Solute carrier family 25 member 45 (SLC25A45), Homo sapiens

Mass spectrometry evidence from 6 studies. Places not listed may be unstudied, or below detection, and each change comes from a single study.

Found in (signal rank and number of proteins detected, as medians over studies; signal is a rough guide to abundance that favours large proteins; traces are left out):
pancreatic islets	no. 2200 of 4700 (1 study)
pheochromocytoma cells	no. 2400 of 3600 (1 study)
exocrine pancreas	no. 4100 of 6700 (1 study)

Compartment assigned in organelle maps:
mitochondrion	NCI-H1568 cells

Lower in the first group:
10 µM TBBPA vs DMSO (8 days) — in vitro differentiated human SGBS adipocytes — 1.7-fold (n=4)

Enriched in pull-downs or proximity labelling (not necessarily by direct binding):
SLC25A45 R285C-FLAG pull-down vs empty vector — anti-FLAG pull-downs from mitochondria of human AsPC-1 SLC25A45 knockout cells — quantified only in SLC25A45 R285C (n=4)